TG 15:0_18:1_22:6

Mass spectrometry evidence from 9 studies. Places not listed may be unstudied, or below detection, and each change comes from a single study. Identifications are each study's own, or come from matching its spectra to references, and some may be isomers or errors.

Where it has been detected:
liver (Mus musculus): 2 studies
whole body (Haemonchus contortus): 1 study
subcutaneous adipose tissue (Homo sapiens): 1 study
visceral adipose tissue (Homo sapiens): 1 study
HCT116 spheroids (Homo sapiens): 1 study
HT-29 spheroids (Homo sapiens): 1 study
retina (Mus musculus): 1 study
lung airways (Mus musculus): 1 study
liver tumor (Mus musculus): 1 study

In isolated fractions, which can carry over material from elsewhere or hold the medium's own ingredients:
heart, mitochondria (Mus musculus): 1 study

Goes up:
cerulenin (IC50, 48 h) vs control, in human HCT 116 colorectal cancer spheroids: 2.1x (n=5)
mFOLFIRINOX for 24 h vs vehicle, in human MiaPaCa-2 pancreatic cancer cells: 5.9x (n=3)
obese vs lean, subcutaneous depot, in subcutaneous white adipose tissue pools from humans: 2.1x (n=3)

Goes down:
house dust mite sensitization vs saline, filtered air, in microdissected lung airways of adult male BALB/c mice: 1.9x (n=8)